## SAOUHSC_02276 (MutS domain V protein) in Staphylococcus aureus

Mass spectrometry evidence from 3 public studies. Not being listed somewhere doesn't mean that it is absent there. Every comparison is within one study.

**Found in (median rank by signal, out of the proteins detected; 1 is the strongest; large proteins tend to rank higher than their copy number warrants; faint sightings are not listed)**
• cultured cells — #1000 of 1600 (2 studies, 1000 to 1100)

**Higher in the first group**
• monensin-resistant mutant 1 vs susceptible parent strain — Staphylococcus aureus USA300 JE2 strains grown in Mueller-Hinton broth — 1.5x (n=2)
• monensin-resistant mutant 2 vs susceptible parent strain — Staphylococcus aureus USA300 JE2 strains grown in Mueller-Hinton broth — 2.2x (n=2)
• monensin-resistant mutant 4 vs susceptible parent strain — Staphylococcus aureus USA300 JE2 strains grown in Mueller-Hinton broth — 2.3x (n=2)

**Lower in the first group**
• 3.13 µM I16 vs DMSO, exponential phase — Staphylococcus aureus NCTC 8325 cultures in exponential growth phase — 2.4x (n=3)
• 3.13 µM I16 vs DMSO, stationary phase — Staphylococcus aureus NCTC 8325 cultures in stationary growth phase — 1.8x (n=3)